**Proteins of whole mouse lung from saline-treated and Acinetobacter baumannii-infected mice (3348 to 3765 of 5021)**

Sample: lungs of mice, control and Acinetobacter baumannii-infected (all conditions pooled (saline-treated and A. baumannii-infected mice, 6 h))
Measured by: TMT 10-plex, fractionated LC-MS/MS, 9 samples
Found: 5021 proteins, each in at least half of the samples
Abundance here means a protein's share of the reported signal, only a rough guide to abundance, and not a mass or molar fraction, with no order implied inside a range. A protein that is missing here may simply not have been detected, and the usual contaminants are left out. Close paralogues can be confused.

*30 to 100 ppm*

| Gene | Protein id | Protein name |
| --- | --- | --- |
| 1810009N02Rik | Q9D927 | Uncharacterized protein |
| Aaas | P58742 | Aladin |
| Aamdc | Q8R0P4 | Mth938 domain-containing protein |
| Abcd1 | P48410 | ATP-binding cassette sub-family D member 1 |
| Abcd4 | O89016 | Lysosomal cobalamin transporter ABCD4 |
| Abcf3 | Q8K268 | ATP-binding cassette sub-family F member 3 |
| Abl1 | P00520 | Tyrosine-protein kinase ABL1 |
| Acad11 | Q80XL6 | Acyl-CoA dehydrogenase family member 11 |
| Acbd5 | Q5XG73 | Acyl-CoA-binding domain-containing protein 5 |
| Actr1b | Q8R5C5 | Beta-centractin |
| Ada | P03958 | Adenosine deaminase |
| Adgrl2 | Q8JZZ7 | Adhesion G protein-coupled receptor L2 |
| Adi1 | Q99JT9 | Acireductone dioxygenase |
| Aebp1 | Q640N1 | Adipocyte enhancer-binding protein 1 |
| Afap1l2 | Q5DTU0 | Actin filament-associated protein 1-like 2 |
| Aftph | Q80WT5 | Aftiphilin |
| Ahsa2 | Q8N9S3 | Activator of 90 kDa heat shock protein ATPase homolog 2 |
| Akap8l | Q9R0L7 | A-kinase anchor protein 8-like |
| Akr1b8 | P45377 | Aldose reductase-related protein 2 |
| Aldh1b1 | Q9CZS1 | Aldehyde dehydrogenase X, mitochondrial |
| Amdhd2 | Q8JZV7 | N-acetylglucosamine-6-phosphate deacetylase |
| Ap3s1 | Q9DCR2 | AP-3 complex subunit sigma-1 |
| Apaf1 | O88879 | Apoptotic protease-activating factor 1 |
| Apbb2 | Q9DBR4 | Amyloid beta precursor protein binding family B member 2 |
| Apcs | P12246 | Serum amyloid P-component |
| Apom | Q9Z1R3 | Apolipoprotein M |
| Arhgap4 | Q3TE27 | Rho GTPase-activating protein 4 |
| Arhgef40 | Q3UPH7 | Rho guanine nucleotide exchange factor 40 |
| Arid4a/Arid4b | F8VPQ2 | AT-rich interactive domain-containing protein 4A |
| Arl1 | P61211 | ADP-ribosylation factor-like protein 1 |
| Arpin | Q9D0A3 | Arpin |
| Asap2 | Q7SIG6 | Arf-GAP with SH3 domain, ANK repeat and PH domain-containing protein 2 |
| Atl2 | Q6PA06 | Atlastin-2 |
| Atp2c1 | Q80XR2 | Calcium-transporting ATPase type 2C member 1 |
| Atp5f1d | Q9D3D9 | ATP synthase F(1) complex subunit delta, mitochondrial |
| Atp5mf | P56135 | ATP synthase F(0) complex subunit f, mitochondrial |
| Atp5mg | Q9CPQ8 | ATP synthase F(0) complex subunit g, mitochondrial |
| Atp5mj | P56379 | ATP synthase F(0) complex subunit j, mitochondrial |
| Atp6ap1 | Q9R1Q9 | V-type proton ATPase subunit S1 |
| Atp9a | O70228 | Probable phospholipid-transporting ATPase IIA |
| Bcl2l13 | P59017 | Bcl-2-like protein 13 |
| Brix1 | Q9DCA5 | Ribosome biogenesis protein BRX1 homolog |
| Btf3 | Q64152 | Transcription factor BTF3 |
| C2cd2l | Q80X80 | Phospholipid transfer protein C2CD2L |
| C2cd5 | Q7TPS5 | C2 domain-containing protein 5 |
| C8a | Q8K182 | Complement component C8 alpha chain |
| Cadm1 | Q8R5M8 | Cell adhesion molecule 1 |
| Capn5 | O08688 | Calpain-5 |
| Card19 | Q9D1I2 | Caspase recruitment domain-containing protein 19 |
| Carnmt1 | Q80UY1 | Carnosine N-methyltransferase |
| Cc2d1a | Q8K1A6 | Coiled-coil and C2 domain-containing protein 1A |
| Ccdc127 | Q3TC33 | Coiled-coil domain-containing protein 127 |
| Ccdc9 | Q8VC31 | Coiled-coil domain-containing protein 9 |
| Cdipt | Q8VDP6 | CDP-diacylglycerol--inositol 3-phosphatidyltransferase |
| Cdk9 | Q99J95 | Cyclin-dependent kinase 9 |
| Cdkn2aip | Q8BI72 | CDKN2A-interacting protein |
| Cdkn2c | Q60772 | Cyclin-dependent kinase 4 inhibitor C |
| Cdo1 | P60334 | Cysteine dioxygenase type 1 |
| Cfap300 | Q8CC70 | Cilia- and flagella-associated protein 300 |
| Chchd6 | Q91VN4 | MICOS complex subunit Mic25 |
| Chkb | O55229 | Choline/ethanolamine kinase |
| Chmp7 | Q8R1T1 | Charged multivesicular body protein 7 |
| Chuk | Q60680 | Inhibitor of nuclear factor kappa-B kinase subunit alpha |
| Clasrp | Q8CFC7 | CLK4-associating serine/arginine rich protein |
| Clic6 | Q8BHB9 | Chloride intracellular channel protein 6 |
| Clpb | Q60649 | Mitochondrial disaggregase |
| Clpp | O88696 | ATP-dependent Clp protease proteolytic subunit, mitochondrial |
| Clybl | Q8R4N0 | Citramalyl-CoA lyase, mitochondrial |
| Cmss1 | Q9CZT6 | Protein CMSS1 |
| Cnpy3 | Q9DAU1 | Protein canopy homolog 3 |
| Commd10 | Q8JZY2 | COMM domain-containing protein 10 |
| Copz2 | Q9JHH9 | Coatomer subunit zeta-2 |
| Cpne2 | P59108 | Copine-2 |
| Cpsf3 | Q9QXK7 | Cleavage and polyadenylation specificity factor subunit 3 |
| Crebbp/Ep300 | P45481 | Histone lysine acetyltransferase CREBBP |
| Csnk2a2 | O54833 | Casein kinase II subunit alpha' |
| Cst3 | P21460 | Cystatin-C |
| Cstf1 | Q99LC2 | Cleavage stimulation factor subunit 1 |
| Ctdsp1 | P58466 | Carboxy-terminal domain RNA polymerase II polypeptide A small phosphatase 1 |
| Ctsl | P06797 | Procathepsin L |
| Cul4b | A2A432 | Cullin-4B |
| Cyp2a5/Cyp2a4 | P20852 | Cytochrome P450 2A5 |
| D3Ertd751e | Q8BGN2 | UPF0462 protein C4orf33 homolog |
| Dad1 | P61804 | Dolichyl-diphosphooligosaccharide--protein glycosyltransferase subunit DAD1 |
| Dcaf1 | Q80TR8 | DDB1- and CUL4-associated factor 1 |
| Dcaf8 | Q8N7N5 | DDB1- and CUL4-associated factor 8 |
| Ddx18 | Q8K363 | ATP-dependent RNA helicase DDX18 |
| Ddx20 | Q9JJY4 | Probable ATP-dependent RNA helicase DDX20 |
| Ddx50 | Q99MJ9 | ATP-dependent RNA helicase DDX50 |
| Derl1 | Q99J56 | Derlin-1 |
| Dhfr | P00375 | Dihydrofolate reductase |
| Dhx30 | Q99PU8 | ATP-dependent RNA helicase DHX30 |
| Dhx36 | Q8VHK9 | ATP-dependent DNA/RNA helicase DHX36 |
| Dido1 | Q8C9B9 | Death-inducer obliterator 1 |
| Dlgap4 | B1AZP2 | Disks large-associated protein 4 |
| Dnajc5 | P60904 | DnaJ homolog subfamily C member 5 |
| Dnttip1 | Q99LB0 | Deoxynucleotidyltransferase terminal-interacting protein 1 |
| Dock11 | A2AF47 | Dedicator of cytokinesis protein 11 |
| Dock5 | B2RY04 | Dedicator of cytokinesis protein 5 |
| Dpp9 | Q8BVG4 | Dipeptidyl peptidase 9 |
| Drg1 | P32233 | Developmentally-regulated GTP-binding protein 1 |
| Dtx3l | Q3UIR3 | E3 ubiquitin-protein ligase DTX3L |
| Ear12 | Q8VHS0 | Eosinophil-associated ribonuclease 12 |
| Ear2 | P97425 | Eosinophil cationic protein 2 |
| Echdc3 | Q9D7J9 | Enoyl-CoA hydratase domain-containing protein 3, mitochondrial |
| Ehhadh | Q9DBM2 | Peroxisomal bifunctional enzyme |
| Eln | P54320 | Elastin |
| Endod1 | Q8C522 | Endonuclease domain-containing 1 protein |
| Entpd2 | O55026 | Ectonucleoside triphosphate diphosphohydrolase 2 |
| env | P10404 | MLV-related proviral Env polyprotein |
| Epb41l3 | Q9WV92 | Band 4.1-like protein 3 |
| Epm2aip1 | Q8VEH5 | EPM2A-interacting protein 1 |
| Ermp1 | Q3UVK0 | Endoplasmic reticulum metallopeptidase 1 |
| Ero1a | Q8R180 | ERO1-like protein alpha |
| Exosc8 | Q9D753 | Exosome complex component RRP43 |
| Faf1 | P54731 | FAS-associated factor 1 |
| Faim | Q9WUD8 | Fas apoptotic inhibitory molecule 1 |
| Fam114a1 | Q9D281 | Protein Noxp20 |
| Fam171a1 | A2ATL1 | Family with sequence similarity 171, member A1 |
| Fam177a1 | Q8BR63 | Protein FAM177A1 |
| Fam20b | Q8VCS3 | Glycosaminoglycan xylosylkinase |
| Fam234a | Q8C0Z1 | Protein FAM234A |
| Fam98c | E9PYD1 | Family with sequence similarity 98, member C |
| Fkbp3 | Q62446 | Peptidyl-prolyl cis-trans isomerase FKBP3 |
| Fmo5 | P97872 | Flavin-containing monooxygenase 5 |
| Foxo1 | Q9R1E0 | Forkhead box protein O1 |
| Ftl1 | P29391 | Ferritin light chain 1 |
| Fut8 | Q9WTS2 | Alpha-(1,6)-fucosyltransferase |
| Gab1 | Q9QYY0 | GRB2-associated-binding protein 1 |
| Gabpa | Q00422 | GA-binding protein alpha chain |
| gag | P11365 | Intracisternal A-particle Gag-related polyprotein |
| Galns | Q571E4 | N-acetylgalactosamine-6-sulfatase |
| Gap43 | P06837 | Neuromodulin |
| Gar1 | Q9CY66 | H/ACA ribonucleoprotein complex subunit 1 |
| Gbp8 | Q2V6D6 | Guanylate-binding protein 8 |
| Ggh | Q9Z0L8 | Gamma-glutamyl hydrolase |
| Ggps1 | Q9WTN0 | Geranylgeranyl pyrophosphate synthase |
| Gm45808 | A0A1B0GSH8 | Predicted gene 45808 |
| Gm49804 | A0A3B2W864 | Predicted gene, 49804 |
| Gnai3 | Q9DC51 | Guanine nucleotide-binding protein G(i) subunit alpha-3 |
| Gnl1 | P36916 | Guanine nucleotide-binding protein-like 1 |
| Gnpat | P98192 | Dihydroxyacetone phosphate acyltransferase |
| Gnpda2 | Q9CRC9 | Glucosamine-6-phosphate deaminase 2 |
| Gpatch11 | Q3UFS4 | G patch domain-containing protein 11 |
| Gtf2b | P62915 | Transcription initiation factor IIB |
| Gtf3c1 | Q8K284 | General transcription factor 3C polypeptide 1 |
| Habp2 | Q8K0D2 | Factor VII-activating protease |
| Habp4 | Q9JKS5 | Intracellular hyaluronan-binding protein 4 |
| Hbb-y | P02104 | Hemoglobin subunit epsilon-Y2 |
| Hddc2 | Q3SXD3 | 5'-deoxynucleotidase HDDC2 |
| Hddc3 | Q9D114 | Guanosine-3',5'-bis(diphosphate) 3'-pyrophosphohydrolase MESH1 |
| Hspa14 | Q99M31 | Heat shock 70 kDa protein 14 |
| Hspb7 | P35385 | Heat shock protein beta-7 |
| Hspb8 | Q9JK92 | Heat shock protein beta-8 |
| Hspbp1 | Q99P31 | Hsp70-binding protein 1 |
| Htra2 | Q9JIY5 | Serine protease HTRA2, mitochondrial |
| Hvcn1 | Q3U2S8 | Voltage-gated hydrogen channel 1 |
| Ifi35 | Q9D8C4 | Interferon-induced 35 kDa protein homolog |
| Ift172 | Q6VH22 | Intraflagellar transport protein 172 homolog |
| Ift81 | O35594 | Intraflagellar transport protein 81 homolog |
| Igfals | P70389 | Insulin-like growth factor-binding protein complex acid labile subunit |
| Ilkap | Q8R0F6 | Integrin-linked kinase-associated serine/threonine phosphatase 2C |
| Ilvbl | Q8BU33 | 2-hydroxyacyl-CoA lyase 2 |
| Ints11 | Q9CWS4 | Integrator complex subunit 11 |
| IntS13 | Q8QZV7 | Integrator complex subunit 13 |
| Ipo11 | Q8K2V6 | Importin-11 |
| Ipo4 | Q8VI75 | Importin-4 |
| Irag1 | Q9WUX5 | Inositol 1,4,5-triphosphate receptor associated 1 |
| Irf2bp1 | Q8R3Y8 | Interferon regulatory factor 2-binding protein 1 |
| Isy1 | Q69ZQ2 | Pre-mRNA-splicing factor ISY1 homolog |
| Itfg1 | Q99KW9 | T-cell immunomodulatory protein |
| Itga7 | Q61738 | Integrin alpha-7 |
| Itgb4 | A2A863 | Integrin beta-4 |
| Ivns1abp | Q920Q8 | Influenza virus NS1A-binding protein homolog |
| Jam3 | Q9D8B7 | Junctional adhesion molecule C |
| Keap1 | Q9Z2X8 | Kelch-like ECH-associated protein 1 |
| Kif21a | Q9QXL2 | Kinesin-like protein KIF21A |
| Lactb | Q9EP89 | Serine beta-lactamase-like protein LACTB, mitochondrial |
| Lamtor2 | Q9JHS3 | Ragulator complex protein LAMTOR2 |
| Ldlrap1 | Q8C142 | Low density lipoprotein receptor adapter protein 1 |
| Lmbrd2 | Q8C561 | G-protein coupled receptor-associated protein LMBRD2 |
| Lnpk | Q7TQ95 | Endoplasmic reticulum junction formation protein lunapark |
| Lsm6 | P62313 | U6 snRNA-associated Sm-like protein LSm6 |
| Lsm8 | Q6ZWM4 | U6 snRNA-associated Sm-like protein LSm8 |
| Macrod1 | Q922B1 | ADP-ribose glycohydrolase MACROD1 |
| Mamdc2 | Q8CG85 | MAM domain-containing protein 2 |
| Map2 | P20357 | Microtubule-associated protein 2 |
| Mavs | Q8VCF0 | Mitochondrial antiviral-signaling protein |
| Mcm6 | P97311 | DNA replication licensing factor MCM6 |
| Mcts1 | Q9DB27 | Malignant T-cell-amplified sequence 1 |
| Mertk | Q60805 | Tyrosine-protein kinase Mer |
| Metap1 | Q8BP48 | Methionine aminopeptidase 1 |
| Mfn1 | Q811U4 | Mitofusin-1 |
| Mid1ip1 | Q9CQ20 | Mid1-interacting protein 1 |
| Mlf2 | Q99KX1 | Myeloid leukemia factor 2 |
| Mpc1 | P63030 | Mitochondrial pyruvate carrier 1 |
| Mta1 | Q8K4B0 | Metastasis-associated protein MTA1 |
| Mtch2 | Q791V5 | Mitochondrial carrier homolog 2 |
| Mthfr | Q9WU20 | Methylenetetrahydrofolate reductase (NADPH) |
| Mtm1 | Q9Z2C5 | Myotubularin |
| Mtmr3 | Q8K296 | Phosphatidylinositol-3,5-bisphosphate 3-phosphatase MTMR3 |
| Mtx1 | P47802 | Metaxin-1 |
| Mvd | Q99JF5 | Diphosphomevalonate decarboxylase |
| Mxra7 | Q9CZH7 | Matrix-remodeling-associated protein 7 |
| Mycbp2 | Q7TPH6 | E3 ubiquitin-protein ligase MYCBP2 |
| Naa35 | Q6PHQ8 | N-alpha-acetyltransferase 35, NatC auxiliary subunit |
| Naaa | Q9D7V9 | N-acylethanolamine-hydrolyzing acid amidase |
| Nckap5 | Q29SA9 | NCK-associated protein 5 |
| Ndrg1 | Q62433 | Protein NDRG1 |
| Ndufb11 | O09111 | NADH dehydrogenase [ubiquinone] 1 beta subcomplex subunit 11, mitochondrial |
| Ndufs8 | Q8K3J1 | NADH dehydrogenase [ubiquinone] iron-sulfur protein 8, mitochondrial |
| Ndufv3 | Q3U422 | Uncharacterized protein |
| Nenf | Q9CQ45 | Neudesin |
| Nfat5 | Q9WV30 | Nuclear factor of activated T-cells 5 |
| Nipsnap3b | Q9CQE1 | Protein NipSnap homolog 3B |
| Nos1ap | Q9D3A8 | Carboxyl-terminal PDZ ligand of neuronal nitric oxide synthase protein |
| Nova2 | A0A1W2P872 | RNA-binding protein Nova-2 |
| Npr1 | P18293 | Atrial natriuretic peptide receptor 1 |
| Nrbp2 | Q91V36 | Nuclear receptor-binding protein 2 |
| Nrf1 | Q9WU00 | Nuclear respiratory factor 1 |
| Nrm | Q8VC65 | Nurim |
| Nsd3 | Q6P2L6 | Histone-lysine N-methyltransferase NSD3 |
| Nsdhl | Q9R1J0 | Sterol-4-alpha-carboxylate 3-dehydrogenase, decarboxylating |
| Nt5dc1 | Q8C5P5 | 5'-nucleotidase domain-containing protein 1 |
| Nup188 | Q6ZQH8 | Nucleoporin NUP188 |
| Nup54 | Q8BTS4 | Nuclear pore complex protein Nup54 |
| Nup85 | Q8R480 | Nuclear pore complex protein Nup85 |
| Ocrl | Q6NVF0 | Inositol polyphosphate 5-phosphatase OCRL |
| Odr4 | Q4PJX1 | Protein odr-4 homolog |
| Osbpl1a | Q91XL9 | Oxysterol-binding protein-related protein 1 |
| Osbpl2 | Q8BX94 | Oxysterol-binding protein-related protein 2 |
| Otud6b | Q8K2H2 | Deubiquitinase OTUD6B |
| Oxr1 | Q4KMM3 | Oxidation resistance protein 1 |
| P33monox | Q9DBN4 | Putative monooxygenase p33MONOX |
| P4ha2 | Q60716 | Prolyl 4-hydroxylase subunit alpha-2 |
| Pabpc4 | Q91YZ8 | Polyadenylate-binding protein |
| Paip1 | Q8VE62 | Polyadenylate-binding protein-interacting protein 1 |
| Pank2/Pank3 | Q7M753 | Pantothenate kinase 2, mitochondrial |
| Parp9 | Q8CAS9 | Protein mono-ADP-ribosyltransferase PARP9 |
| Pbdc1 | Q9D0B6 | Protein PBDC1 |
| Pcdhgb6 | Q91XX4 | Protocadherin gamma B2-alpha C |
| Pde2a | Q922S4 | cGMP-dependent 3',5'-cyclic phosphodiesterase |
| Pde8a | O88502 | High affinity cAMP-specific and IBMX-insensitive 3',5'-cyclic phosphodiesterase 8A |
| Pdgfrb | P05622 | Platelet-derived growth factor receptor beta |
| Pdia5 | Q921X9 | Protein disulfide-isomerase A5 |
| Pdk3 | Q922H2 | [Pyruvate dehydrogenase (acetyl-transferring)] kinase isozyme 3, mitochondrial |
| Pea15 | Q62048 | Astrocytic phosphoprotein PEA-15 |
| Pfdn1 | Q9CWM4 | Prefoldin subunit 1 |
| Pgam5 | Q8BX10 | Serine/threonine-protein phosphatase PGAM5, mitochondrial |
| Pgrmc2 | Q80UU9 | Membrane-associated progesterone receptor component 2 |
| Phactr2 | B1AVN9 | Phosphatase and actin regulator |
| Pigt | Q8BXQ2 | GPI-anchor transamidase component PIGT |
| Pip5k1c | O70161 | Phosphatidylinositol 4-phosphate 5-kinase type-1 gamma |
| Pisd | Q8BSF4 | Phosphatidylserine decarboxylase proenzyme, mitochondrial |
| Pithd1 | Q8BWR2 | PITH domain-containing protein 1 |
| Pitpnc1 | Q8K4R4 | Cytoplasmic phosphatidylinositol transfer protein 1 |
| Plat | P11214 | Tissue-type plasminogen activator |
| Pld4 | Q8BG07 | 5'-3' exonuclease PLD4 |
| Plekha5 | E9Q6H8 | Pleckstrin homology domain-containing, family A member 5 |
| Pnpla6 | Q3TRM4 | Patatin-like phospholipase domain-containing protein 6 |
| Pnpla8 | Q8K1N1 | Calcium-independent phospholipase A2-gamma |
| Pnpt1 | Q8K1R3 | Polyribonucleotide nucleotidyltransferase 1, mitochondrial |
| Poldip3 | Q8BG81 | Polymerase delta-interacting protein 3 |
| Ppp1r9b | Q6R891 | Neurabin-2 |
| Ppp4r3a | Q6P2K6 | Serine/threonine-protein phosphatase 4 regulatory subunit 3A |
| Pqbp1 | Q91VJ5 | Polyglutamine-binding protein 1 |
| Pram1 | Q6BCL1 | PML-RARA-regulated adapter molecule 1 |
| Preb | Q9WUQ2 | Guanine nucleotide-exchange factor SEC12 |
| Prkacb | P68181 | cAMP-dependent protein kinase catalytic subunit beta |
| Prodh | Q9WU79 | Proline dehydrogenase 1, mitochondrial |
| Prpf18 | Q8BM39 | Pre-mRNA-splicing factor 18 |
| Prps2 | Q9CS42 | Ribose-phosphate pyrophosphokinase 2 |
| Prxl2b | Q9DB60 | Prostamide/prostaglandin F synthase |
| Pstpip2 | Q99M15 | Proline-serine-threonine phosphatase-interacting protein 2 |
| Pter | Q60866 | N-acetyltaurine hydrolase |
| Ptk2b | Q9QVP9 | Protein-tyrosine kinase 2-beta |
| Ptpn2 | Q06180 | Tyrosine-protein phosphatase non-receptor type 2 |
| Ptpra | P18052 | Receptor-type tyrosine-protein phosphatase alpha |
| Pum2 | Q80U58 | Pumilio homolog 2 |
| Pwp1 | Q99LL5 | Periodic tryptophan protein 1 homolog |
| Pycard | Q9EPB4 | Apoptosis-associated speck-like protein containing a CARD |
| Pycr2/Pycr1 | Q922Q4 | Pyrroline-5-carboxylate reductase 2 |
| Q80X32 | Q80X32 | UPF0461 protein C5orf24 homolog |
| Rab31/Rab22a | Q921E2 | Ras-related protein Rab-31 |
| Rab4b/Rab4a | Q91ZR1 | Ras-related protein Rab-4B |
| Rab5a | Q9CQD1 | Ras-related protein Rab-5A |
| Rabgef1 | Q9JM13 | Rab5 GDP/GTP exchange factor |
| Rad50 | P70388 | DNA repair protein RAD50 |
| Rapgef1 | Q91ZZ2 | Guanine nucleotide exchange factor |
| Rb1cc1 | Q9ESK9 | RB1-inducible coiled-coil protein 1 |
| Rbbp5 | Q8BX09 | Retinoblastoma-binding protein 5 |
| Rbfox1/Rbfox2/Rbfox3 | Q9JJ43 | RNA binding protein fox-1 homolog 1 |
| Rbm26 | Q6NZN0 | RNA-binding protein 26 |
| Rbms1 | Q91W59 | RNA-binding motif, single-stranded-interacting protein 1 |
| Rdh11 | Q9QYF1 | Retinol dehydrogenase 11 |
| Recql | Q9Z129 | ATP-dependent DNA helicase Q1 |
| Rexo2 | Q9D8S4 | Oligoribonuclease, mitochondrial |
| Rftn2 | Q8CHX7 | Raftlin-2 |
| Rgs3 | Q9DC04 | Regulator of G-protein signaling 3 |
| Ric8a | Q3TIR3 | Chaperone Ric-8A |
| Rnasel | Q05921 | 2-5A-dependent ribonuclease |
| Rnf2 | Q9CQJ4 | E3 ubiquitin-protein ligase RING2 |
| Rnmt | Q9D0L8 | mRNA cap guanine-N(7) methyltransferase |
| Rnps1 | Q99M28 | RNA-binding protein with serine-rich domain 1 |
| RO60 | O08848 | RNA-binding protein Ro60 |
| Rpl14 | Q9CR57 | Large ribosomal subunit protein eL14 |
| Rpl29 | P47915 | Large ribosomal subunit protein eL29 |
| Rpl37a | P61514 | Large ribosomal subunit protein eL43 |
| Rrm2b | Q6PEE3 | Ribonucleoside-diphosphate reductase subunit M2 B |
| Rrs1 | Q9CYH6 | Ribosome biogenesis regulatory protein homolog |
| Rsl1d1 | Q8BVY0 | Ribosomal L1 domain-containing protein 1 |
| Rtf1 | A2AQ19 | RNA polymerase-associated protein RTF1 homolog |
| Rtkn | Q8C6B2 | Rhotekin |
| Rtn1 | Q8K0T0 | Reticulon-1 |
| Rtn3 | Q9ES97 | Reticulon-3 |
| Rusf1 | Q91W34 | RUS family member 1 |
| S100a16 | Q9D708 | Protein S100-A16 |
| S100a4 | P07091 | Protein S100-A4 |
| Sbspon | Q3UPR9 | Somatomedin-B and thrombospondin type-1 domain-containing protein |
| Scaf1 | Q5U4C3 | Splicing factor, arginine/serine-rich 19 |
| Sdr39u1 | Q5M8N4 | Epimerase family protein SDR39U1 |
| Sema3a | O08665 | Semaphorin-3A |
| Sema7a | Q9QUR8 | Semaphorin-7A |
| Serpina1a/Serpina1c | P07758 | Alpha-1-antitrypsin 1-1 |
| Serpina1d | Q00897 | Alpha-1-antitrypsin 1-4 |
| Sf1 | Q64213 | Splicing factor 1 |
| Sh3bp1 | P55194 | SH3 domain-binding protein 1 |
| She | Q8BSD5 | SH2 domain-containing adapter protein E |
| Slc2a3 | P32037 | Solute carrier family 2, facilitated glucose transporter member 3 |
| Slc30a9 | Q5IRJ6 | Proton-coupled zinc antiporter SLC30A9, mitochondrial |
| Smad3 | Q8BUN5 | Mothers against decapentaplegic homolog 3 |
| Smarca4 | Q3TKT4 | SWI/SNF-related matrix-associated actin-dependent regulator of chromatin subfamily A member 4 |
| Smpdl3a | P70158 | Cyclic GMP-AMP phosphodiesterase SMPDL3A |
| Smtnl2 | Q8CI12 | Smoothelin-like protein 2 |
| Snrnp40 | Q6PE01 | U5 small nuclear ribonucleoprotein 40 kDa protein |
| Snta1 | Q61234 | Alpha-1-syntrophin |
| Snx15 | Q91WE1 | Sorting nexin-15 |
| Snx30 | Q8CE50 | Sorting nexin-30 |
| Spryd7 | Q3TFQ1 | SPRY domain-containing protein 7 |
| Srp19 | Q9D7A6 | Signal recognition particle 19 kDa protein |
| Srp9 | P49962 | Signal recognition particle 9 kDa protein |
| Srpk2 | O54781 | SRSF protein kinase 2 |
| Srrm1 | Q52KI8 | Serine/arginine repetitive matrix protein 1 |
| Stab1 | Q8R4Y4 | Stabilin-1 |
| Stau1 | Q9Z108 | Double-stranded RNA-binding protein Staufen homolog 1 |
| Stk11 | Q9WTK7 | Serine/threonine-protein kinase STK11 |
| Stk25 | Q9Z2W1 | Serine/threonine-protein kinase 25 |
| Sts | P50427 | Steryl-sulfatase |
| Stx3 | Q64704 | Syntaxin-3 |
| Stxbp6 | Q8R3T5 | Syntaxin-binding protein 6 |
| Sumf2 | Q8BPG6 | Inactive C-alpha-formylglycine-generating enzyme 2 |
| Sumo1 | P63166 | Small ubiquitin-related modifier 1 |
| Susd2 | Q9DBX3 | Sushi domain-containing protein 2 |
| Sympk | Q80X82 | Symplekin |
| Synj2bp | Q9D6K5 | Synaptojanin-2-binding protein |
| Sytl4 | Q9R0Q1 | Synaptotagmin-like protein 4 |
| Taf7 | Q9R1C0 | Transcription initiation factor TFIID subunit 7 |
| Tamalin | Q9JJA9 | General receptor for phosphoinositides 1-associated scaffold protein |
| Tbc1d10a | P58802 | TBC1 domain family member 10A |
| Tbc1d10b | Q8BHL3 | TBC1 domain family member 10B |
| Tbc1d17 | Q8BYH7 | TBC1 domain family member 17 |
| Tcf4 | A0A0J9YUG4 | Transcription factor 4 |
| Tdrd7 | Q8K1H1 | Tudor domain-containing protein 7 |
| Thnsl1 | Q8BH55 | Threonine synthase-like 1 |
| Thnsl2 | Q80W22 | Threonine synthase-like 2 |
| Thoc3 | Q8VE80 | THO complex subunit 3 |
| Thoc6 | Q5U4D9 | THO complex subunit 6 homolog |
| Tie1 | Q06806 | Tyrosine-protein kinase receptor Tie-1 |
| Timm10 | P62073 | Mitochondrial import inner membrane translocase subunit Tim10 |
| Timp2 | P25785 | Metalloproteinase inhibitor 2 |
| Tkfc | Q8VC30 | Triokinase/FMN cyclase |
| Tlk1 | Q8C0V0 | Serine/threonine-protein kinase tousled-like 1 |
| Tmco1 | Q921L3 | Calcium load-activated calcium channel |
| Tmed9 | Q99KF1 | Transmembrane emp24 domain-containing protein 9 |
| Tmem63a | Q91YT8 | Mechanosensitive cation channel TMEM63A |
| Tmem65 | Q4VAE3 | Transmembrane protein 65 |
| Tomm22 | Q9CPQ3 | Mitochondrial import receptor subunit TOM22 homolog |
| Tor1aip2 | Q8BYU6 | Torsin-1A-interacting protein 2 |
| Tpmt | O55060 | Thiopurine S-methyltransferase |
| Trim32 | Q8CH72 | E3 ubiquitin-protein ligase TRIM32 |
| Tsg101 | Q61187 | Tumor susceptibility gene 101 protein |
| Ttc1 | Q91Z38 | Tetratricopeptide repeat protein 1 |
| Ttc5 | Q99LG4 | Tetratricopeptide repeat protein 5 |
| Tubg2/Tubg1 | Q8VCK3 | Tubulin gamma-2 chain |
| Ube2l6 | Q9QZU9 | Ubiquitin/ISG15-conjugating enzyme E2 L6 |
| Ube3c | Q80U95 | Ubiquitin-protein ligase E3C |
| Ube4a | E9Q735 | Ubiquitin conjugation factor E4 A |
| Ubl3 | Q9Z2M6 | Ubiquitin-like protein 3 |
| Ubr3 | Q5U430 | E3 ubiquitin-protein ligase UBR3 |
| Uchl3/Uchl4 | Q9JKB1 | Ubiquitin carboxyl-terminal hydrolase isozyme L3 |
| Ugdh | O70475 | UDP-glucose 6-dehydrogenase |
| Uqcrh | P99028 | Cytochrome b-c1 complex subunit 6, mitochondrial |
| Utp14a | Q640M1 | U3 small nucleolar RNA-associated protein 14 homolog A |
| V-RAF | P00532 | Serine/threonine-protein kinase-transforming protein raf |
| Vac14 | Q80WQ2 | Protein VAC14 homolog |
| Vangl1 | Q80Z96 | Vang-like protein 1 |
| Vav3 | Q9R0C8 | Guanine nucleotide exchange factor VAV3 |
| Vcpip1 | Q8CDG3 | Deubiquitinating protein VCPIP1 |
| Vipas39 | Q8BGQ1 | Spermatogenesis-defective protein 39 homolog |
| Vma22 | Q8VE99 | Vacuolar ATPase assembly protein VMA22 |
| Vps18 | Q8R307 | Vacuolar protein sorting-associated protein 18 homolog |
| Vps50 | Q8CI71 | Syndetin |
| Vps51 | Q3UVL4 | Vacuolar protein sorting-associated protein 51 homolog |
| Washc4 | Q3UMB9 | WASH complex subunit 4 |
| Wdr44 | Q6NVE8 | WD repeat-containing protein 44 |
| Wdr7 | Q920I9 | WD repeat-containing protein 7 |
| Wdr89 | Q9D0R9 | WD repeat-containing protein 89 |
| Wfs1 | P56695 | Wolframin |
| Xab2 | Q9DCD2 | Pre-mRNA-splicing factor SYF1 |
| Xpo4 | Q9ESJ0 | Exportin-4 |
| Ybx3 | Q68G78 | Csda protein |
| Zc3h18 | Q0P678 | Zinc finger CCCH domain-containing protein 18 |
| Zc3hc1 | Q80YV2 | Zinc finger C3HC-type protein 1 |
| Zmat2 | Q9CPW7 | Zinc finger matrin-type protein 2 |
| Zmynd8 | A2A485 | Zinc finger, MYND-type-containing 8 |
| Znf512 | Q69Z99 | Zinc finger protein 512 |
| Znf598 | Q80YR4 | E3 ubiquitin-protein ligase ZNF598 |
| Zswim8 | Q3UHH1 | Zinc finger SWIM domain-containing protein 8 |